NBEA (Neurobeachin) in Homo sapiens [Q8NFP9]

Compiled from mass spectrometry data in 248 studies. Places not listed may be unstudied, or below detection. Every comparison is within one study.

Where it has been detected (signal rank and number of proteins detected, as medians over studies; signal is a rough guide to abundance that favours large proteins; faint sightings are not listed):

  iPSC-derived neural cells: #400 of 8300 (1 study)
  prefrontal cortex: #510 of 8500 (1 study)
  myotubes: #390 of 4800 (1 study)
  NCI-H929 cells: #510 of 8500 (1 study)
  hippocampal graft (Homo sapiens with Mus musculus): #610 of 7600 (1 study)
  iPSC-derived neuronal cells: #630 of 7600 (1 study)
  cortical organoids: #560 of 4900 (4 studies, 190 to 1600)
  temporal cortex: #580 of 4800 (2 studies, 550 to 600)
  perirhinal cortex: #680 of 4900 (1 study)
  premotor cortex: #620 of 3700 (1 study)
  CA1 region of hippocampus: #780 of 5300 (1 study)
  cortical plate: #580 of 2600 (1 study)
  entorhinal cortex: #800 of 4800 (1 study)
  peripheral blood leukemia cells: #960 of 5600 (1 study)
  Purkinje cells: #760 of 3400 (1 study)
  dentate gyrus: #970 of 4900 (1 study)
  pancreatic neuroendocrine neoplasm: #1200 of 7000 (1 study)
  head and neck squamous cell carcinoma tumor: #1500 of 9200 (1 study)
  retinal pigment epithelium: #1400 of 7100 (1 study)
  iPSC-derived cortical neurons: #1300 of 5500 (2 studies, 140 to 2400)
  hCMEC/D3 cells: #1100 of 3200 (1 study)
  D283 Med cells: #1900 of 9600 (1 study)
  cerebral organoids: #1600 of 6800 (5 studies, 1100 to 3000)
  iPSC-derived retinal pigment epithelium: #1800 of 7600 (1 study)
  induced neurons: #1700 of 6700 (4 studies, 1000 to 2600)
  brain organoids (Homo sapiens with Oropouche virus): #1500 of 5200 (1 study)
  hippocampus: #1400 of 4200 (3 studies, 700 to 1400)
  TT cells: #1900 of 8100 (1 study)
  ARPE-19 cells: #1700 of 6600 (2 studies, 1500 to 2000)
  cerebral cortex: #1600 of 5500 (5 studies, 1200 to 2300)
  breast: #1900 of 7300 (1 study)
  pluripotent stem cell-derived neurons: #1400 of 4100 (1 study)
  renal proximal tubular epithelial cells: #1900 of 6400 (1 study)
  Hs 578T cells: #1700 of 5500 (1 study)
  glioma stem cells: #2000 of 6800 (2 studies, 1600 to 2300)
  heart left ventricle: #1800 of 5500 (3 studies, 370 to 3200)
  renal proximal tubular epithelial cells (Homo sapiens with BK polyomavirus): #2000 of 6400 (1 study)
  iPSC-derived neurons: #2100 of 6900 (5 studies, 1400 to 4100)
  KCNR cells: #2400 of 8700 (1 study)
  bone marrow plasma cells: #1400 of 2800 (1 study)
  brain: #1800 of 4700 (5 studies, 1700 to 2300)
  white matter: #1700 of 3600 (3 studies, 670 to 2300)
  midbrain organoids: #1900 of 4400 (2 studies, 550 to 3200)
  medulloblastoma: #2500 of 7700 (2 studies, 2100 to 2900)
  92-1 cells: #1600 of 2900 (1 study)
  iPSC-derived midbrain progenitor cells: #2400 of 6700 (1 study)
  pancreatic islets: #2100 of 5200 (2 studies, 1500 to 2700)
  JJN-3 cells: #2700 of 8400 (1 study)
  A549-hACE2 cells: #2500 of 6700 (1 study)
  frontal lobe: #1700 of 3000 (1 study)
  A549-hACE2 cells (Homo sapiens with Severe acute respiratory syndrome coronavirus 2): #2500 of 6700 (1 study)
  OPM-2 cells: #2800 of 8100 (1 study)
  medulloblastoma tumor: #2900 of 8300 (1 study)
  skin-derived mast cells: #2000 of 4100 (1 study)
  temporal lobe: #2000 of 3800 (1 study)
  embryoid bodies: #3200 of 9500 (1 study)
  iPSC-derived astrocytes (Homo sapiens with JC polyomavirus): #2800 of 7600 (1 study)
  COR-L24 cells: #3100 of 8500 (1 study)
  dorsolateral prefrontal cortex: #1800 of 2800 (1 study)
  embryonic stem cells: #3200 of 9000 (3 studies, 2800 to 4100)
  iPSC-derived dopaminergic neurons: #3200 of 8800 (1 study)
  parietal cortex: #2100 of 3700 (1 study)
  A-498 cells: #3000 of 7400 (1 study)
  MKL-1 cells (Homo sapiens with Merkel cell polyomavirus): #2200 of 3900 (1 study)
  BeWo b30 cells: #2000 of 3400 (1 study)
  substantia nigra: #2500 of 5000 (2 studies, 2300 to 2700)
  MAST109 cells: #3300 of 8700 (1 study)
  olfactory bulb: #2100 of 3300 (1 study)
  PSN1 cells: #3400 of 8900 (1 study)
  neurons: #2700 of 5800 (1 study)
  cerebellum: #2200 of 3700 (4 studies, 970 to 2500)
  occipital cortex: #2200 of 3800 (1 study)
  telencephalic organoids: #2800 of 5900 (1 study)
  SH-SY5Y cells: #3200 of 7500 (9 studies, middle half 2300 to 3500)
  right atrium: #2700 of 5200 (2 studies, 2300 to 3100)
  T-REx-293 cells: #3500 of 8900 (1 study)
  MCF7 cells: #3000 of 6600 (5 studies, 770 to 5800)
  Merkel cell carcinoma xenograft tumor (Homo sapiens with Mus musculus): #3800 of 11000 (1 study)
  Ramos cells: #3000 of 6600 (1 study)
  frontal cortex: #2300 of 3700 (3 studies, 1500 to 3200)
  RC-K8 cells: #3300 of 7800 (1 study)
  A549 cells (Homo sapiens with Influenza B virus): #2800 of 5300 (1 study)
  foreskin fibroblasts: #3600 of 9000 (1 study)
  anterior lens capsule: #2800 of 5500 (1 study)
  sperm: #3200 of 6800 (2 studies, 3100 to 3200)
  A549 cells: #3300 of 7400 (11 studies, middle half 3100 to 4900)
  left atrium: #2800 of 5300 (1 study)
  WaGa cells (Homo sapiens with Merkel cell polyomavirus): #2500 of 4200 (1 study)
  kidney: #3100 of 6400 (1 study)
  middle temporal gyrus: #2300 of 3200 (1 study)
  left ventricle: #2800 of 5000 (3 studies, 1900 to 3500)
  nasal epithelium ALI culture (Homo sapiens with Severe acute respiratory syndrome coronavirus 2): #2600 of 4300 (1 study)
  kidney tubular epithelial cells: #3800 of 9200 (1 study)
  VCaP cells: #3300 of 7100 (1 study)
  22Rv1 cells: #3300 of 6600 (2 studies, 2100 to 4400)
  BE(2)-C cells: #3400 of 7400 (1 study)
  nasal epithelium ALI culture: #2600 of 4300 (1 study)
  induced pluripotent stem cells: #3600 of 7800 (11 studies, middle half 2700 to 5000)
  Mast97 cells: #3800 of 8700 (1 study)
  double-positive cells: #3100 of 5800 (1 study)
  A549-ACE2 cells: #3300 of 6300 (1 study)
  glioblastoma cells: #3500 of 7200 (3 studies, 2300 to 4300)
  NCI-H292 cells: #3200 of 6000 (1 study)
  pheochromocytoma cells: #2500 of 3600 (1 study)
  A549 cells (Homo sapiens with Influenza A virus): #4100 of 8800 (2 studies, 3100 to 5100)
  A549-ACE2 cells (Homo sapiens with Severe acute respiratory syndrome coronavirus 2): #3300 of 5700 (2 studies, 3200 to 3500)
  SUM159PT cells: #3200 of 5400 (2 studies, 2800 to 3700)
  BT-549 cells: #3100 of 4800 (1 study)
  iPSC-derived astrocytes: #3700 of 6900 (2 studies, 3400 to 4000)
  NB1 cells: #4100 of 8300 (2 studies, 3200 to 4900)
  HEK293T cells: #3800 of 7000 (9 studies, middle half 3000 to 4100)
  HFFF-TERT fibroblasts (Homo sapiens with Human betaherpesvirus 5): #4000 of 7800 (1 study)
  breast tumor: #3200 of 4600 (1 study)
  prostate cancer organoids: #3900 of 7100 (1 study)
  BT-474 cells: #3600 of 5800 (4 studies, 2000 to 5600)
  MIA PaCa-2 cells: #3800 of 6500 (2 studies, 3400 to 4200)
  iPSC-derived cardiomyocytes: #5000 of 11000 (1 study)
  neural stem cells: #4300 of 8400 (2 studies, 2500 to 6100)
  cultured cancer cells: #4400 of 8300 (1 study)
  PC-3 cells: #3900 of 6500 (2 studies, 1900 to 5900)
  A375 cells: #4100 of 7100 (2 studies)
  2-cell embryo: #3800 of 6100 (1 study)
  Calu-3 cells (Homo sapiens with Severe acute respiratory syndrome coronavirus 2): #4300 of 7500 (2 studies, 3600 to 5000)
  LP-1 cells: #4500 of 8100 (1 study)
  cardiac organoids: #4000 of 6600 (1 study)
  MD55A3 cells: #4400 of 7700 (1 study)
  ovarian clear cell carcinoma cells: #3900 of 6100 (1 study)
  lentoid bodies: #4700 of 8700 (1 study)
  lung: #5000 of 9800 (2 studies, 3600 to 6400)
  dermal fibroblasts: #3900 of 5900 (3 studies, 2900 to 4900)
  fibroblasts (Homo sapiens with human cytomegalovirus): #4200 of 6600 (1 study)
  stem cell-derived cerebral organoids: #3800 of 5600 (1 study)
  HEK293 cells: #4400 of 7200 (7 studies, 1800 to 5600)
  Flp-In 293 cells: #4600 of 7700 (1 study)
  valve interstitial cells: #4500 of 7600 (1 study)
  HepG2 cells: #4000 of 5800 (3 studies, 1700 to 5600)
  kidney cortex: #4200 of 6200 (1 study)
  HFFF-TERT fibroblasts (Homo sapiens with human cytomegalovirus): #4600 of 7300 (1 study)
  prostate cancer cells: #4900 of 8400 (2 studies, 3300 to 6500)
  iPSC-derived macrophages: #5200 of 9100 (1 study)
  WM239A cells: #4600 of 7100 (1 study)
  Flp-In T-REx 293 cells: #5000 of 8300 (1 study)
  Jurkat cells: #4800 of 7700 (1 study)
  Ewing sarcoma cells: #4800 of 7300 (1 study)
  T-ALL cells: #4800 of 7500 (1 study)
  melanoma cells: #4800 of 7400 (1 study)
  HCT116 cells: #5300 of 8700 (2 studies, 3400 to 7200)
  HEK293 Flp-In cells: #5200 of 8400 (1 study)
  articular chondrocytes: #4900 of 7200 (1 study)
  HT-1080 cells: #5500 of 8200 (1 study)
  NCI-H660 cells: #5900 of 9500 (1 study)
  1321N1 cells: #7100 of 11000 (1 study)
  SK-MEL-28 cells: #7100 of 11000 (1 study)
  Huh7 cells: #7400 of 11000 (1 study)

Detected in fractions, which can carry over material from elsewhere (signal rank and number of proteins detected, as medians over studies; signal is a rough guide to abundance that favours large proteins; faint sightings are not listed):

  fetal cortex cerebroids, insoluble extracellular matrix fraction: #45 of 2500 (1 study)
  angular gyrus, sarkosyl-insoluble fraction: #270 of 7500 (1 study)
  brain white matter, myelin: #300 of 4600 (1 study)
  fetal cortex cerebroids, soluble ECM fraction: #320 of 2800 (1 study)
  cerebral cortex, synaptoneurosomes: #470 of 5400 (1 study)
  angular gyrus, Sarkosyl-soluble fraction: #550 of 4000 (1 study)
  LNCaP cells, extracellular vesicles: #760 of 3800 (1 study)
  retinal pigment epithelium, mitochondria-enriched fraction: #1100 of 4100 (1 study)
  SW480 cells, culture medium: #1500 of 5100 (1 study)

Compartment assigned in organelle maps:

  cytosol, including cytoskeleton: HCC827 cells, MCF7 cells, NCI-H322 cells
  cytosol: NCI-H2009 cells, HEK293 cells

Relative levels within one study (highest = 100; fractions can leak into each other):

  biliary tract cancer cell lines 100, stomach cancer cell lines 52, pleura cancer cell lines 51, large intestine cancer cell lines 51, down to autonomic ganglia cancer cell lines 22
  MCF7 cells 100, HCC70 cells 64, LCC2 cells 42, HCC1954 cells 37, down to BT-549 cells 21
  HCC1419 cells 100, MCF7 cells 93, CAL-51 cells 59, BT-20 cells 45, down to MDA-MB-157 cells 30
  BE-13 cells 100, Kasumi-2 cells 92, LC4-1 cells 78, COG-LL-355h cells 77, down to COG-LL-394h cells 21
  TT cells 100, COR-L24 cells 44

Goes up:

  human A549-ACE2 cells; SARS-CoV-2 infection (24 h) vs mock: 2.7-fold (n=4)
  human Calu-3 cells; SARS-CoV-2 infection (24 h) vs mock: 1.7-fold (n=3)
  human cerebral organoids derived from stem cells; day 70 vs day 0 of differentiation: 1.5-fold (n=4)
  human cerebral organoids derived from stem cells; day 120 vs day 0 of differentiation: 1.6-fold (n=4)
  10-week cortical organoids differentiated from human induced pluripotent stem cells vs human induced pluripotent stem cells (UCLiOO017-A-1 line); cortical organoids (IDMA medium) vs undifferentiated iPSCs: 9.9-fold (n=3)
  10-week cortical organoids differentiated from human induced pluripotent stem cells vs human induced pluripotent stem cells (UCLiOO017-A-1 line); cortical organoids (BrainPhys medium) vs undifferentiated iPSCs: 13-fold (n=3)
  human neural stem cells differentiated in culture for 14 days vs human neural stem cells in culture; 14 days of differentiation (PBS) vs undifferentiated: 2.2-fold (n=3)
  human neocortex-derived neuroepithelial stem cell cultures; 30 days of differentiation vs undifferentiated stem cells: 24-fold (n=3)
  human neocortex-derived neuroepithelial stem cell cultures; 60 days of differentiation vs undifferentiated stem cells: 5.5-fold (n=3)
  human neocortex-derived neuroepithelial stem cell cultures; 90 days of differentiation vs undifferentiated stem cells: 25-fold (n=3)
  human neocortex-derived neuroepithelial stem cell cultures; 120 days of differentiation vs undifferentiated stem cells: 3.9-fold (n=2)
  embryoid bodies differentiated from human hi12 iPSCs vs human hi12 induced pluripotent stem cells; embryoid bodies vs iPSCs: 1.4-fold (n=3)
  human HCC827 lung adenocarcinoma cells; gefitinib-resistant HCC827/GR vs parental HCC827: quantified only in GR resistant (n=3)
  proliferative early-passage human IMR90 lung fibroblasts; serum starvation (0.01% FBS, 1 day) vs complete medium: 1.8-fold (n=3)
  human hiPSC-derived Ngn2-induced neurons vs human hiPSCs; Ngn2-induced neurons (18 days) vs hiPSCs: 3.8-fold (n=2)
  human iPSC-derived NGN2-induced glial-free excitatory neurons (igNeurons) differentiated from iPSCs; 9 days of differentiation vs undifferentiated iPSCs: 3.1-fold (n=3)
  human iPSC-derived NGN2-induced glial-free excitatory neurons (igNeurons) differentiated from iPSCs; day 40 neurons vs undifferentiated iPSCs: 8.7-fold (n=3)
  human iPSC-derived cells carrying doxycycline-inducible NGN2, cultured feeder-free; day 7 of neuronal induction vs undifferentiated iPSCs: 7.5-fold (n=3)
  human iPSC-derived cells carrying doxycycline-inducible NGN2, cultured feeder-free; day 14 of neuronal induction vs undifferentiated iPSCs: 6.4-fold (n=3)
  human KOLF2.1J iPSCs differentiated into neurons in culture; day 7 of neuronal differentiation vs undifferentiated iPSCs: 3-fold (n=5)
  human KOLF2.1J iPSCs differentiated into neurons in culture; day 10 of neuronal differentiation vs undifferentiated iPSCs: 3.5-fold (n=5)
  human KOLF2.1J iPSCs differentiated into neurons in culture; day 14 of neuronal differentiation vs undifferentiated iPSCs: 3.2-fold (n=5)
  human KOLF2.1J iPSCs differentiated into neurons in culture; day 21 of neuronal differentiation vs undifferentiated iPSCs: 2.8-fold (n=5)
  human KOLF2.1J iPSCs differentiated into neurons in culture; day 28 of neuronal differentiation vs undifferentiated iPSCs: 2.8-fold (n=5)
  human NGN3-inducible iPSC-derived neurons (NGN3m line) differentiated in culture; day 5 vs day 3 of doxycycline-induced NGN3 differentiation: 2.2-fold (n=3)
  human KGN granulosa tumor cells; 50 µM forskolin (24 h) vs ethanol solvent control: 1.5-fold (n=3)
  left ventricular myocardial tissue of human adults; aortic valve stenosis vs mitral valve regurgitation: 4.2-fold (n=17)
  human LUHMES cells differentiated towards neurons in culture; day 15 of differentiation vs day 0, wild type: 3.3-fold (n=3)
  human MCF-7 breast cancer cells FACS-sorted from 3D spheroids; co-culture with neural progenitor cells vs spheroids alone: 1.5-fold (n=4)
  human MCF7 breast cancer cells; long-term estrogen-deprived (LTED) vs parental, both serum-starved and unstimulated: 2.1-fold (n=3)
  human MCF7 breast cancer cells; long-term estrogen-deprived (LTED) cells in their own estrogen-free medium vs parental cells in normal medium: 2.7-fold (n=3)
  human MCF7 breast cancer cells; long-term estrogen deprivation vs parental regular medium: 3.5-fold (n=3)
  human pancreatic ductal adenocarcinoma cells; sotorasib plus JWJ-01-306 vs sotorasib alone (5 days): 1.9-fold (n=3)
  human ReNcell neural stem cells differentiated into neurons; day 3 vs day 0 of neuronal induction, 2D culture: 2.2-fold (n=2)
  human ReNcell neural stem cells differentiated into neurons; day 8 vs day 0 of neuronal induction, 2D culture: 3.4-fold (n=2)
  human ReNcell neural stem cells differentiated into neurons; day 18 vs day 0 of neuronal induction, 2D culture: 2.9-fold (n=2)
  human ReNcell neural stem cells differentiated into neurons; day 3 vs day 0 of neuronal induction, 3D culture: 1.6-fold (n=2)
  human RPE1 cells arrested in G1 with palbociclib; palbociclib 6 days vs 2 days: 1.3-fold (n=3)
  human SH-SY5Y neuroblastoma cells; differentiated vs undifferentiated, wild type: 2-fold (n=3)
  human SH-SY5Y neuroblastoma cells; retinoic acid then retinoic acid plus TPA in 10% FBS for 6 days vs undifferentiated: 1.6-fold (n=3)
  human SH-SY5Y neuroblastoma cells; retinoic acid in 3% FBS for 6 days vs undifferentiated: 1.8-fold (n=3)
  human SH-SY5Y neuroblastoma cells; retinoic acid then retinoic acid plus TPA in 3% FBS for 6 days vs undifferentiated: 1.6-fold (n=3)
  human SH-SY5Y neuroblastoma cells; differentiation for 10 days vs undifferentiated, wild type: 1.7-fold (n=3)
  intact dorsal forebrain-enriched telencephalic organoids grown from human H9 embryonic stem cells; day 60 vs day 40: 1.6-fold (n=3)
  intact dorsal forebrain-enriched telencephalic organoids grown from human H9 embryonic stem cells; day 90 vs day 60: 1.4-fold (n=3)
  human WaGa Merkel cell carcinoma cells; TA shRNA knockdown vs wild type (10 days): 1.6-fold (n=3)

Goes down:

  human 22Rv1 prostate cancer cells vs human RWPE-1 benign prostate epithelial cells; 22Rv1 prostate cancer cells vs benign RWPE-1 cells, both in MEM: 1.7-fold (n=3)
  primary B cells isolated from human peripheral blood and cultured; EBV infection (2 days) vs uninfected: 1.5-fold (n=3)
  primary B cells isolated from human peripheral blood and cultured; EBV infection (4 days) vs uninfected: 1.6-fold (n=3)
  primary B cells isolated from human peripheral blood and cultured; EBV infection (7 days) vs uninfected: 1.6-fold (n=3)
  surgically resected breast tissue from patients with triple-negative breast cancer; triple-negative breast tumor vs matched adjacent non-tumor tissue: 3.3-fold (n=9)
  cultured human cells (FamC set); Torin plus CK2 inhibitor vs Torin alone: 1.9-fold (n=4)
  cultured human cells (FamC set); Torin plus ATR inhibitor vs Torin alone: 1.7-fold (n=4)
  cultured human cells (FamB set); Torin plus CK2 inhibitor vs Torin alone: 5-fold (n=4)
  cultured human cells (FamB set); Torin plus ATR inhibitor vs Torin alone: 4.5-fold (n=4)
  human HEK293 wild-type cells; hypoxia (1% O2, 1 week) vs normoxia (21% O2): 1.7-fold (n=3)
  human HEK293T cells; HBO1 overexpression vs empty vector: quantified only in vector control (n=3)
  H9 human embryonic stem cells differentiating into induced neurons by NGN2 induction; day 1 vs day 0 of neuronal differentiation: 1.4-fold (n=2)
  H9 human embryonic stem cells differentiating into induced neurons by NGN2 induction; day 2 vs day 0 of neuronal differentiation: 1.9-fold (n=2)
  H9 human embryonic stem cells differentiating into induced neurons by NGN2 induction; day 4 vs day 0 of neuronal differentiation: 1.7-fold (n=2)
  H9 human embryonic stem cells differentiating into induced neurons by NGN2 induction; day 6 vs day 0 of neuronal differentiation: 1.4-fold (n=2)
  human induced pluripotent stem cells differentiated into keratinocytes in culture; day 17 of differentiation vs day 0: 2.4-fold (n=5)
  human induced pluripotent stem cells differentiated into keratinocytes in culture; passage 0 vs day 17 of differentiation: 1.6-fold (n=5)
  human NGN3-inducible iPSC-derived neurons (NGN3m line) differentiated in culture; day 1 vs day 0 of doxycycline-induced NGN3 differentiation: 1.5-fold (n=3)
  human NGN3-inducible iPSC-derived neurons (NGN3m line) differentiated in culture; day 3 vs day 0 of doxycycline-induced NGN3 differentiation: 2.2-fold (n=3)
  human Ff-I01 iPSCs differentiated into hepatocyte-like cells in 2D culture; day 4 of differentiation vs day 0 iPSCs: 2.5-fold (n=2)
  human Ff-I01 iPSCs differentiated into hepatocyte-like cells in 2D culture; day 7 of differentiation vs day 0 iPSCs: 4.7-fold (n=3)
  human Ff-I01 iPSCs differentiated into hepatocyte-like cells in 2D culture; day 9 of differentiation vs day 0 iPSCs: 4.7-fold (n=3)
  human Ff-I01 iPSCs differentiated into hepatocyte-like cells in 2D culture; day 11 of differentiation vs day 0 iPSCs: 4.4-fold (n=3); this study has 3 more such comparisons
  neural progenitor cells differentiated from human induced pluripotent stem cells vs human induced pluripotent stem cells; neural progenitor cells vs pluripotent stem cells: 2.7-fold (n=6)
  human pancreatic ductal adenocarcinoma cells; sotorasib (5 days) vs DMSO: 1.7-fold (n=3)
  human PaTu-8902 pancreatic cancer cells; 500 nM brequinar (7 days) vs DMSO: 1.4-fold (n=3)
  human PaTu-8902 pancreatic cancer cells; 5 uM brequinar (7 days) vs DMSO: 1.4-fold (n=3)
  human PC3 prostate cancer cells vs human RWPE-1 benign prostate epithelial cells; PC3 prostate cancer cells vs benign RWPE-1 cells, both in MEM: 1.7-fold (n=3)
  human PSN1 pancreatic cancer cells; JNJ-64619178 plus indisulam (96 h) vs DMSO: 1.5-fold (n=8)
  human RPE1 cells arrested in G1 with palbociclib; palbociclib alone (enlarged) vs palbociclib plus Torin1 for 6 days: 2.2-fold (n=3)
  human RPE1 cells arrested in G1 with palbociclib; enlarged cells vs contact-inhibited cells, both in palbociclib for 6 days: 2.1-fold (n=3)
  human SEM B-cell acute lymphoblastic leukemia cells carrying an auxin-inducible degron on CTCF; CTCF degradation by IAA (24 h) vs untreated: 1.3-fold (n=3)
  human SEM B-cell acute lymphoblastic leukemia cells carrying an auxin-inducible degron on CTCF; CTCF degradation by IAA (48 h) vs untreated: 1.6-fold (n=3)

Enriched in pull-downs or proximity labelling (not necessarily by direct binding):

  StcE E447D mucin pull-downs from human Capan-2 pancreatic cancer cell lysate vs human Capan-2 pancreatic cancer cell lysate; StcE E447D pull-down vs unenriched lysate: 14-fold (n=3)
  RNA-binding protein pull-downs from human Jurkat T cells co-incubated with EVs from RBE cells; EV RNA-tagged pull-down vs control, 3 h co-incubation: quantified only in EV RNA 3 h (n=3)
  RNA-binding protein pull-downs from human Jurkat T cells co-incubated with EVs from RBE cells; EV RNA-tagged pull-down vs control, 5 h co-incubation: quantified only in EV RNA 5 h (n=3)

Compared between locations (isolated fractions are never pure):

  cortical brain tissue of healthy adult humans; isolated cerebral vessels vs bulk cortical tissue: 2.5-fold lower (n=4)
  microdissected layers of human developing neocortex; cortical plate vs ventricular zone: 23-fold higher (n=4, technical repeats)
  Homo sapiens; foreskin fibroblasts vs H9 embryonic stem cells: 1.4-fold lower (n=3)
  Homo sapiens iPSC-derived cortical neurons; neurites vs somata, wild-type ZNF804A: 1.6-fold higher (n=5)
  human neural stem cells; nucleus vs cytosol: 1.7-fold lower (n=4)
  Homo sapiens; hSYN1::dTomato+ neurons vs SOX2::EGFP+ progenitors at day 40: 2.2-fold higher (n=3)
  Homo sapiens; hSYN1::dTomato+ neurons vs SOX2::EGFP+ progenitors at day 60: 3.4-fold higher (n=3)
  Homo sapiens; hSYN1::dTomato+ neurons vs SOX2::EGFP+ progenitors at day 90: 2.1-fold higher (n=3)
  Homo sapiens; hSYN1::dTomato+ neurons vs SOX2::EGFP+ progenitors at day 120: 1.8-fold higher (n=3)
  Homo sapiens; islets vs exocrine tissue, non-pregnant: 2.9-fold higher (n=6)

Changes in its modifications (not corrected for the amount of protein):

  S1221 phosphorylation (Q8NFP9): human BT-474 cells; 10% serum (10 min) vs untreated: 3-fold higher (n=4)
  S1262 phosphorylation (Q8NFP9): human HCT116 cells; Salmonella infection (30 min) vs uninfected: 1.5-fold higher (n=3)
  S1267 phosphorylation (Q8NFP9): human HCT116 cells; Salmonella infection (30 min) vs uninfected: 1.5-fold higher (n=3)
  S1321 phosphorylation (Q8NFP9): human BL-2 Burkitt lymphoma cells; 30 min anti-IgM stimulation vs unstimulated, both with DMSO solvent: 2.9-fold higher (n=2)
  S1321 phosphorylation (Q8NFP9): human MIA PaCa-2 pancreatic cancer cells; MRTX1257 (24 h) vs DMSO: 1.6-fold lower (n=4)
  S1321 phosphorylation (Q8NFP9): human skin-derived mast cells cultured from skin; SCF (8 min) vs untreated: 1.8-fold lower (n=3)
  S1321 phosphorylation (Q8NFP9): human skin-derived mast cells cultured from foreskin tissue; SCF (8 min) vs untreated: 1.8-fold lower (n=3)
  S1606 phosphorylation (Q8NFP9): human BT-474 cells; 10% serum (10 min) vs untreated: 2.5-fold higher (n=4)
  S1717 phosphorylation (Q8NFP9): human cardiac myocytes (HCM) in culture; 10% serum (10 min) vs untreated: 7.4-fold higher (n=4)
  S1717 phosphorylation (Q8NFP9): human HaCaT cells; 10% serum (10 min) vs untreated: 4.1-fold higher (n=4)
  S1717 phosphorylation (Q8NFP9): human ML-1 cells; 10% serum (10 min) vs untreated: 27-fold higher (n=4)
  S2575 phosphorylation (Q8NFP9): human cardiac myocytes (HCM) in culture; 10% serum (10 min) vs untreated: 4.5-fold higher (n=4)
  S2575 phosphorylation (Q8NFP9): human MCF7 breast cancer cells; EGF 5 nM (10 min) vs unstimulated in LTED cells: 39-fold higher (n=3)
  S2575 phosphorylation (Q8NFP9): human ML-1 cells; 10% serum (10 min) vs untreated: 9.8-fold higher (n=4)
  S2575 phosphorylation (Q8NFP9): human skin-derived mast cells cultured from skin; SCF (8 min) vs untreated: quantified only in SCF 8 min (n=3)